# Homo sapiens Elongator complex protein 5 (ELP5)

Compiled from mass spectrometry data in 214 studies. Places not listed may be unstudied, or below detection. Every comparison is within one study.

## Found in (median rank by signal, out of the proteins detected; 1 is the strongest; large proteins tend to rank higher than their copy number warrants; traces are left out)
  bone marrow mesenchymal stem cells — rank 640 of 1700 (1 study)
  B cells — rank 1100 of 2000 (1 study)
  mobilized peripheral blood CD34+ cells — rank 2900 of 8300 (1 study)
  IMR-90 cells — rank 3000 of 7500 (1 study)
  lymphoma cell lines — rank 3500 of 9100 (1 study)
  SW1463 cells — rank 3400 of 8600 (1 study)
  RC-K8 cells — rank 3400 of 7800 (1 study)
  leukemic stem/progenitor cells — rank 3400 of 7800 (1 study)
  dermal fibroblasts — rank 3300 of 7100 (2 studies, 3100 to 3500)
  sperm — rank 3200 of 6800 (2 studies, 3100 to 3400)
  peripheral blood mononuclear cells — rank 2600 of 4500 (2 studies, 1100 to 4200)
  CD8+ CAR-T cells — rank 3200 of 6400 (1 study)
  colon cancer cells — rank 3100 of 6100 (1 study)
  H1299 cells — rank 3500 of 7500 (2 studies, 3400 to 3600)
  SW480 cells — rank 3800 of 8500 (3 studies, 2400 to 5000)
  MIA PaCa-2 cells — rank 3300 of 6500 (4 studies, 3200 to 4300)
  1BR3-hTERT cells — rank 3600 of 7400 (1 study)
  BT-474 cells — rank 3600 of 7300 (2 studies, 2800 to 4500)
  H460 cells — rank 3400 of 6500 (1 study)
  BT-549 cells — rank 2900 of 4800 (1 study)
  induced pluripotent stem cells — rank 3800 of 8000 (5 studies, 2000 to 5500)
  Huh7 cells — rank 4100 of 9000 (4 studies, 3900 to 6400)
  THP-1 cells — rank 3400 of 6200 (2 studies, 3100 to 3800)
  Flp-In 293 cells — rank 3800 of 7700 (1 study)
  AML cells — rank 3300 of 5700 (1 study)
  A2780 cells — rank 3800 of 7600 (2 studies, 3300 to 4300)
  cholangiocytes — rank 3800 of 7500 (1 study)
  glioblastoma — rank 4000 of 8300 (2 studies, 3900 to 4200)
  NCI-H660 cells — rank 4400 of 9500 (1 study)
  PC-3 cells — rank 3900 of 7500 (5 studies, 2300 to 4900)
  T2 cells — rank 3100 of 4700 (1 study)
  aortic smooth muscle cells — rank 3300 of 5300 (1 study)
  Hs 578T cells — rank 3400 of 5500 (1 study)
  K562 cells — rank 3900 of 7000 (12 studies, middle half 3500 to 4100)
  A375 cells — rank 4000 of 7400 (4 studies, 2800 to 6100)
  differentiated neural progenitor cells — rank 3600 of 5900 (1 study)
  prostate cancer cells — rank 4600 of 9600 (1 study)
  brain endothelial cells — rank 4300 of 8500 (1 study)
  OCI-AML5 cells — rank 3600 of 5900 (1 study)
  MelJuSo cells — rank 3800 of 6700 (1 study)
  HCT116 cells — rank 4000 of 7400 (11 studies, middle half 2700 to 5200)
  KM12 cells — rank 3900 of 6700 (1 study)
  U-87 MG cells — rank 4200 of 7900 (2 studies, 3800 to 4600)
  MV4-11 cells — rank 4300 of 8100 (2 studies, 4200 to 4300)
  cervical squamous cell carcinoma cells — rank 3800 of 6300 (1 study)
  brain — rank 3600 of 5500 (2 studies, 2900 to 4200)
  U2OS cells — rank 4300 of 7800 (6 studies, 2500 to 4700)
  LPS141 cells — rank 3900 of 6600 (1 study)
  SUM159PT cells — rank 3900 of 6400 (2 studies, 2900 to 4800)
  OPM-2 cells — rank 4400 of 8100 (1 study)
  HUVEC — rank 4500 of 8500 (3 studies, 4400 to 4800)
  DLD-1 cells — rank 4600 of 8900 (3 studies, 4600 to 5000)
  MEL202 R625G-DEG cells — rank 4300 of 7900 (1 study)
  lung endothelial cells — rank 4500 of 8500 (1 study)
  DU145 cells — rank 3900 of 6200 (2 studies, 3600 to 4200)
  PSN1 cells — rank 4600 of 8900 (1 study)
  COR-L24 cells — rank 4500 of 8500 (1 study)
  OCI-Ly1 cells — rank 4400 of 7900 (1 study)
  skin — rank 3600 of 5400 (1 study)
  T47D cells — rank 3800 of 5900 (3 studies, 2500 to 4800)
  Jurkat cells — rank 4400 of 7900 (4 studies, 2700 to 5000)
  endothelial colony forming cells — rank 4500 of 8300 (1 study)
  HMy2.C1R cells — rank 4400 of 7700 (1 study)
  LNCaP cells — rank 4700 of 8800 (1 study)
  PANC-1 cells — rank 4300 of 7200 (2 studies, 3900 to 4600)
  22Rv1 cells — rank 4100 of 6700 (3 studies, 340 to 4400)
  OECM-1 cells — rank 4100 of 6700 (1 study)
  HEK293T cells — rank 4600 of 8100 (9 studies, middle half 3800 to 4700)
  cancer cell lines — rank 4200 of 6600 (1 study)
  A549 cells — rank 4600 of 8100 (8 studies, middle half 4300 to 5000)
  OVCAR-8 cells — rank 4000 of 6000 (1 study)
  JeKo-1 cells — rank 3800 of 5500 (1 study)
  skin organoid epidermis — rank 4300 of 7100 (1 study)
  MDA-MB-231 cells — rank 4300 of 6800 (8 studies, middle half 3700 to 5000)
  kidney endothelial cells — rank 4800 of 8500 (1 study)
  LP-1 cells — rank 4700 of 8100 (1 study)
  NCI-H2030 cells — rank 4100 of 6200 (1 study)
  HEK293 Flp-In cells — rank 4800 of 8400 (1 study)
  HEK293 cells — rank 4800 of 8200 (13 studies, middle half 4100 to 5400)
  RKO cells — rank 4500 of 7300 (2 studies, 4200 to 4900)
  T-ALL cells — rank 4600 of 7500 (1 study)
  SH-SY5Y cells — rank 4900 of 8400 (6 studies, 3900 to 6200)
  MOLT-4 cells — rank 4100 of 6100 (1 study)
  liver endothelial cells — rank 4900 of 8400 (1 study)
  NALM-6 cells — rank 4800 of 8100 (1 study)
  HUVEC-CS cells — rank 4100 of 5900 (1 study)
  Flp-In T-REx 293 cells — rank 4900 of 8300 (1 study)
  BLM cells — rank 4700 of 7700 (1 study)
  A549-ACE2 cells — rank 4300 of 6300 (1 study)
  KG-1a cells — rank 4200 of 6000 (1 study)
  EBC-1 cells — rank 4500 of 7100 (1 study)
  A549-ACE2 cells (Homo sapiens with Severe acute respiratory syndrome coronavirus 2) — rank 4300 of 6300 (1 study)
  aortic endothelial cells — rank 5000 of 8600 (1 study)
  cardiac endothelial cells — rank 5000 of 8400 (1 study)
  MEG-01 cells — rank 4600 of 7300 (2 studies, 4400 to 4900)
  cancer-associated fibroblasts — rank 4400 of 6400 (1 study)
  SW620 cells — rank 4500 of 6700 (2 studies)
  A549 cells (Homo sapiens with Simian adenovirus Y25 with Severe acute respiratory syndrome coronavirus 2) — rank 4400 of 6400 (1 study)
  umbilical vein endothelial cells — rank 4500 of 6500 (1 study)
  THP-1 macrophages — rank 4700 of 7100 (1 study)
  embryonic stem cells — rank 5100 of 8400 (2 studies, 4300 to 5900)
  blood outgrowth endothelial cells — rank 5100 of 8300 (1 study)
  HAP1 cells — rank 5000 of 8000 (2 studies, 4300 to 5700)
  THP-1 macrophages (Homo sapiens with Vaccinia virus) — rank 4800 of 7200 (1 study)
  glioma stem cells — rank 5200 of 8500 (2 studies, 4300 to 6100)
  iPSC-derived cardiomyocytes — rank 5900 of 11000 (1 study)
  D283 Med cells — rank 5500 of 9600 (1 study)
  LS180 cells — rank 5900 of 11000 (1 study)
  HMC3 cells — rank 5100 of 8100 (2 studies, 5000 to 5200)
  pancreatic islets — rank 4800 of 6900 (1 study)
  1321N1 cells — rank 6000 of 11000 (1 study)
  A-498 cells — rank 5000 of 7400 (1 study)
  MCF10A cells — rank 5300 of 8400 (2 studies, 4900 to 5600)
  HaCaT cells — rank 5500 of 9000 (2 studies, 5300 to 5700)
  HepG2 cells — rank 5400 of 8500 (3 studies, 5000 to 5700)
  A431 cells — rank 5300 of 7900 (1 study)
  colorectal tumor — rank 5900 of 10000 (1 study)
  LM2 cells — rank 5100 of 7400 (1 study)
  NCI-H1975 cells — rank 5400 of 7900 (1 study)
  HFFF-TERT fibroblasts (Homo sapiens with Human betaherpesvirus 5) — rank 5300 of 7800 (1 study)
  iPSC-derived dopaminergic neurons — rank 5800 of 8800 (1 study)
  HT-1080 cells — rank 5700 of 8500 (2 studies, 5600 to 5800)
  JJN-3 cells — rank 5700 of 8400 (1 study)
  T-REx-293 cells — rank 5900 of 8900 (1 study)
  kidney tubular epithelial cells — rank 6000 of 9200 (1 study)
  ovarian tumor — rank 6200 of 8900 (1 study)
  SK-MEL-28 cells — rank 6900 of 11000 (1 study)
  SNU-C5 cells (Homo sapiens with Escherichia coli) — rank 6300 of 9100 (1 study)
  lung — rank 6800 of 9800 (2 studies, 6100 to 7500)
  MDA-MB-468 cells — rank 7400 of 11000 (1 study)

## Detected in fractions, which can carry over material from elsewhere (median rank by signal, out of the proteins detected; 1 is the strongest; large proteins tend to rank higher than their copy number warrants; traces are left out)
  glioblastoma cells, mitochondria-associated membranes — rank 980 of 7500 (1 study)

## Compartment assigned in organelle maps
  cytosol — U2OS cells, HEK293 cells, A549 cells

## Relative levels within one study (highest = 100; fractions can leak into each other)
  haematopoietic and lymphoid cancer cell lines 100, esophagus cancer cell lines 75, large intestine cancer cell lines 69, bone cancer cell lines 67, down to pancreas cancer cell lines 44
  COR-L24 cells 100, KYSE-270 cells 29
  PH5CH hepatocytes 100, Huh7 cells 95, HLF cells 89, SNU-387 cells 88, down to Hep3B cells 36
  PH5CH-LTm cells 100, PH5CM-LTb1 cells 94, PH5CH cells 67, Huh7 cells 64, down to Hep3B cells 24

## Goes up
  22Rv1 prostate cancer cells vs benign RWPE-1 cells, both in MEM — human 22Rv1 prostate cancer cells vs human RWPE-1 benign prostate epithelial cells — 2.1x (n=3)
  gefitinib-resistant HCC827/GR vs parental HCC827 — human HCC827 lung adenocarcinoma cells — 1.6x (n=3)
  CD44 siRNA knockdown vs control — human MDA-MB-468 breast cancer cells — 2x (n=3)
  PC3 prostate cancer cells vs benign RWPE-1 cells, both in MEM — human PC3 prostate cancer cells vs human RWPE-1 benign prostate epithelial cells — 2.3x (n=3)
  day 18 vs day 0 of neuronal induction, 2D culture — human ReNcell neural stem cells differentiated into neurons — 1.4x (n=2)
  palbociclib alone (enlarged) vs palbociclib plus Torin1 for 6 days — human RPE1 cells arrested in G1 with palbociclib — 1.3x (n=3)
  rosiglitazone vs DMSO (8 days) — in vitro differentiated human SGBS adipocytes — 1.5x (n=3)
  10 µM TBBPS vs DMSO (8 days) — in vitro differentiated human SGBS adipocytes — 2.4x (n=4)
  10 µM TCBPS vs DMSO (8 days) — in vitro differentiated human SGBS adipocytes — 2x (n=4)
  differentiated vs undifferentiated, wild type — human SH-SY5Y neuroblastoma cells — 1.8x (n=3)
  Semliki Forest virus infection vs mock — human THP-1 cells — quantified only in SFV infected (n=4)

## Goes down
  STBD1 siRNA knockdown vs control siRNA — human clear cell renal cell carcinoma (ccRCC) cell line cells — 2x (n=3)
  covalent PIN1 inhibitor CL71 vs DMSO — cultured human cells — 1.4x (n=2)
  L444P GCase overexpression vs empty vector — human Flp-In T-REx HEK293 cells inducibly expressing V5-FLAG-tagged GCase or empty vector — 1.3x (n=2)
  narciclasine (24 h) vs DMSO — human HMC3 microglial cells — 1.8x (n=3)
  Torin2 (24 h) vs DMSO — human HMC3 microglial cells — 1.8x (n=3)
  Inflachromene (5 days) vs untreated — proliferative early-passage human IMR90 lung fibroblasts — 1.5x (n=3)
  Ngn2-induced neurons (18 days) vs hiPSCs — human hiPSC-derived Ngn2-induced neurons vs human hiPSCs — 2x (n=2)
  day 2 vs day 0 of neuronal differentiation — H9 human embryonic stem cells differentiating into induced neurons by NGN2 induction — 1.4x (n=2)
  day 4 vs day 0 of neuronal differentiation — H9 human embryonic stem cells differentiating into induced neurons by NGN2 induction — 1.5x (n=2)
  day 6 vs day 0 of neuronal differentiation — H9 human embryonic stem cells differentiating into induced neurons by NGN2 induction — 1.7x (n=2)
  day 8 vs day 0 of neuronal differentiation — H9 human embryonic stem cells differentiating into induced neurons by NGN2 induction — 1.6x (n=2); this study has 2 more such comparisons
  day 7 of neuronal induction vs undifferentiated iPSCs — human iPSC-derived cells carrying doxycycline-inducible NGN2, cultured feeder-free — 2.3x (n=3)
  day 14 of neuronal induction vs undifferentiated iPSCs — human iPSC-derived cells carrying doxycycline-inducible NGN2, cultured feeder-free — 1.8x (n=3)
  day 7 of neuronal differentiation vs undifferentiated iPSCs — human KOLF2.1J iPSCs differentiated into neurons in culture — 1.6x (n=5)
  day 10 of neuronal differentiation vs undifferentiated iPSCs — human KOLF2.1J iPSCs differentiated into neurons in culture — 2.6x (n=5)
  day 14 of neuronal differentiation vs undifferentiated iPSCs — human KOLF2.1J iPSCs differentiated into neurons in culture — 2.8x (n=5)
  day 21 of neuronal differentiation vs undifferentiated iPSCs — human KOLF2.1J iPSCs differentiated into neurons in culture — 2.7x (n=5)
  day 28 of neuronal differentiation vs undifferentiated iPSCs — human KOLF2.1J iPSCs differentiated into neurons in culture — 3x (n=5)
  day 4 of differentiation vs day 0 iPSCs — human Ff-I01 iPSCs differentiated into hepatocyte-like cells in 2D culture — 1.5x (n=2)
  day 7 of differentiation vs day 0 iPSCs — human Ff-I01 iPSCs differentiated into hepatocyte-like cells in 2D culture — 2.1x (n=3)
  day 9 of differentiation vs day 0 iPSCs — human Ff-I01 iPSCs differentiated into hepatocyte-like cells in 2D culture — 1.9x (n=3)
  day 11 of differentiation vs day 0 iPSCs — human Ff-I01 iPSCs differentiated into hepatocyte-like cells in 2D culture — 2.1x (n=3); this study has 3 more such comparisons
  activation for 6 h vs unstimulated — human Jurkat T cells — 1.6x (n=3)
  doxycycline-induced expanded PABPN1 (Ala16) vs vehicle — cytosolic fraction of human MB135 myoblasts with inducible PABPN1 Ala16 — 1.6x (n=3)
  long-term estrogen-deprived (LTED) vs parental, both serum-starved and unstimulated — human MCF7 breast cancer cells — 2.1x (n=3)
  palbociclib (7 days) vs DMSO, in serum-containing medium — human MDA-MB-231 breast cancer cells — 1.3x (n=2)

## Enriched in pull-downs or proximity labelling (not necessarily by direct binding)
  TurboID-HMGB2 pull-down vs nuclear-localized TurboID control — streptavidin pull-downs of biotinylated proteins from human A375 melanoma cells expressing TurboID-HMGB2 vs streptavidin pull-downs of biotinylated proteins from human A375 melanoma cells expressing nuclear-localized TurboID — 2.7x (n=3)
  BirA*-FLAG-HDLBP induced (doxycycline) vs uninduced, both with biotin — streptavidin pull-downs of biotinylated proteins from human HEK293 Flp-In T-REx cells carrying BirA*-FLAG-HDLBP — quantified only in HDLBP BioID (n=2)
  nsp1-BioID2 pull-down vs BioID2-HA control pull-down — streptavidin pull-downs of biotinylated proteins from human HEK293 cells expressing BioID2 fusions — quantified only in nsp1-BioID2 (n=2)
  HA-miniTurboID-DPP9 S730A pull-down vs cells without bait, both with thapsigargin — streptavidin pull-downs of biotinylated proteins from human HEK293 DPP9 knockout Flp-In T-REx cells — 11x (n=2)
  PSMA4-BirA* pull-down vs BirA* alone — streptavidin pull-downs from human HEK293T (Flp-In T-REx 293) cells with tetracycline-induced expression of the biotin ligase BirA*, grown with biotin — 5.7x (n=4)
  PSMC2-BirA* pull-down vs BirA* alone — streptavidin pull-downs from human HEK293T (Flp-In T-REx 293) cells with tetracycline-induced expression of the biotin ligase BirA*, grown with biotin — 8.9x (n=4)
  Tks5-BirA* pull-down vs BirA* alone pull-down — avidin pull-downs of biotinylated proteins from human MDA-MB-231 breast cancer cells stably expressing BirA* fusions, grown on gelatin with biotin — 5x (n=2)
  DeltaPX-Tks5-BirA* pull-down vs BirA* alone pull-down — avidin pull-downs of biotinylated proteins from human MDA-MB-231 breast cancer cells stably expressing BirA* fusions, grown on gelatin with biotin — 6.7x (n=2)
  StcE E447D pull-down vs unenriched lysate — StcE E447D mucin pull-downs from human SK-BR-3 breast cancer cell lysate vs human SK-BR-3 breast cancer cell lysate — 20x (n=3)

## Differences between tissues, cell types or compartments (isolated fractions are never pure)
  nucleus vs cytosol, resting cells — Homo sapiens CD4+ T cells — 2.3x lower (n=3)
  membrane/organelle fraction vs cytosol, resting cells — Homo sapiens CD4+ T cells — 2.3x lower (n=3)
  HepG2 cells vs PH5CH hepatocytes — Homo sapiens — 2x lower (n=3)
  nucleus vs cytosol — human neural stem cells — 2.5x lower (n=4)

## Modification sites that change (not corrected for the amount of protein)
  S252 phosphorylation (Q8TE02): 10% serum (10 min) vs untreated — human cardiac myocytes (HCM) in culture — 3.2x lower (n=4)
  S252 phosphorylation (Q8TE02): okadaic acid vs untreated — human retinal pigment epithelial cells — 2.7x higher (n=3)